**PTPRN2 Receptor-type tyrosine-protein phosphatase N2 in Homo sapiens**

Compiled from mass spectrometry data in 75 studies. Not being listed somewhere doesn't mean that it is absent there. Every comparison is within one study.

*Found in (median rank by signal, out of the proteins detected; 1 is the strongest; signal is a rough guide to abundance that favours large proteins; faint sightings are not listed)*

- iPSC-derived dopaminergic neurons | no. 69 of 8800 (1 study)
- cerebrospinal fluid | no. 270 of 860 (21 studies, middle half 240 to 400)
- TT cells | no. 860 of 8100 (1 study)
- pancreatic islets | no. 760 of 5200 (2 studies, 550 to 980)
- perirhinal cortex | no. 790 of 4900 (1 study)
- pheochromocytoma cells | no. 720 of 3600 (1 study)
- pancreatic β-like cell spheroids | no. 700 of 2400 (1 study)
- stem cell-derived islets | no. 1100 of 4700 (1 study)
- entorhinal cortex | no. 1200 of 4800 (1 study)
- CA1 region of hippocampus | no. 1300 of 5300 (1 study)
- bronchoalveolar lavage fluid | no. 780 of 2000 (1 study)
- motor cortex | no. 990 of 3000 (1 study)
- pancreatic neuroendocrine neoplasm | no. 1500 of 7000 (1 study)
- prefrontal cortex | no. 1800 of 8500 (1 study)
- substantia nigra | no. 1700 of 5000 (2 studies, 840 to 2700)
- paraganglioma | no. 1800 of 3500 (1 study)
- hippocampus | no. 2000 of 4200 (3 studies, 1400 to 2300)
- cerebral cortex | no. 2400 of 5500 (4 studies, 1000 to 3600)
- brain | no. 1900 of 3200 (2 studies, 1400 to 2500)
- prostate cancer organoids | no. 3000 of 7100 (1 study)
- premotor cortex | no. 2100 of 3700 (1 study)
- medulla oblongata | no. 1900 of 2900 (1 study)
- temporal cortex | no. 2500 of 4800 (2 studies, 2300 to 2700)
- temporal lobe | no. 2200 of 3800 (1 study)
- MOLT-4 cells | no. 2800 of 6100 (1 study)
- white matter | no. 2500 of 4700 (2 studies, 1100 to 3900)
- mammary xenograft tumor (Homo sapiens with Mus musculus) | no. 3500 of 8100 (1 study)
- colorectal tumor | no. 3900 of 10000 (1 study)
- frontal cortex | no. 2500 of 3900 (4 studies, 1600 to 3700)
- craniopharyngioma | no. 2500 of 3600 (1 study)
- parietal cortex | no. 2500 of 3700 (1 study)
- iPSC-derived cortical neurons | no. 3000 of 4600 (1 study)
- colon goblet cells | no. 3700 of 6800 (1 study)
- HepG2 cells | no. 4100 of 8200 (1 study)
- adrenal gland | no. 3900 of 6300 (1 study)
- AML cells | no. 4200 of 6600 (1 study)
- KCNR cells | no. 4800 of 8700 (1 study)
- COR-L24 cells | no. 4800 of 8500 (1 study)
- colon organoids | no. 4700 of 6800 (1 study)
- SH-SY5Y cells | no. 5300 of 7900 (2 studies, 4100 to 6500)

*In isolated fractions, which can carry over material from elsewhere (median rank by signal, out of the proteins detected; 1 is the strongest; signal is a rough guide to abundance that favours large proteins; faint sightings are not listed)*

- cerebrospinal fluid, bead-enriched fraction | no. 230 of 880 (1 study)
- colorectal cancer organoids, culture medium | no. 530 of 3700 (1 study)
- angular gyrus, sarkosyl-insoluble fraction | no. 1500 of 7500 (1 study)

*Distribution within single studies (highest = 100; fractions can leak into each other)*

- TT cells 100, COR-L24 cells 7
- fractions of HEK293T cells: SEC61b-positive ER membrane vesicles 100, whole 20, microsomes 15

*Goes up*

- Ngn2-induced neurons (18 days) vs hiPSCs, in human hiPSC-derived Ngn2-induced neurons vs human hiPSCs: 7.7-fold (n=2)
- day 14 of neuronal induction vs undifferentiated iPSCs, in human iPSC-derived cells carrying doxycycline-inducible NGN2, cultured feeder-free: quantified only in Day 14 neurons (n=3)
- day 10 of neuronal differentiation vs undifferentiated iPSCs, in human KOLF2.1J iPSCs differentiated into neurons in culture: quantified only in day 10 (n=5)
- day 14 of neuronal differentiation vs undifferentiated iPSCs, in human KOLF2.1J iPSCs differentiated into neurons in culture: quantified only in day 14 (n=5)
- day 21 of neuronal differentiation vs undifferentiated iPSCs, in human KOLF2.1J iPSCs differentiated into neurons in culture: quantified only in day 21 (n=5)
- day 28 of neuronal differentiation vs undifferentiated iPSCs, in human KOLF2.1J iPSCs differentiated into neurons in culture: quantified only in day 28 (n=5)
- large cell neuroendocrine carcinoma vs adenocarcinoma, in early-stage non-small cell lung cancer tumours: 3.1-fold (n=10)

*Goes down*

- 0.1% blood spike-in vs no blood, in cerebrospinal fluid from human donors: 2.3-fold (n=4)
- day 8 vs day 0 of neuronal induction, 2D culture, in human ReNcell neural stem cells differentiated into neurons: 1.4-fold (n=2)
- temozolomide for 6 days vs untreated, in human U251 glioblastoma cells under continuous temozolomide treatment: quantified only in Day 0 (n=5)

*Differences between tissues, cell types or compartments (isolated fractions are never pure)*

- extracellular vesicles vs input CSF, in Homo sapiens cerebrospinal fluid: 64-fold lower (n=2, technical repeats)
- nucleus vs cytosol, in human neural stem cells: 2.1-fold higher (n=4)
- islets vs exocrine tissue, non-pregnant, in Homo sapiens: 11-fold higher (n=6)

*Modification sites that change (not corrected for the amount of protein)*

- S704 phosphorylation (Q92932): 10% serum (10 min) vs untreated, in human BT-474 cells: 3.4-fold higher (n=4)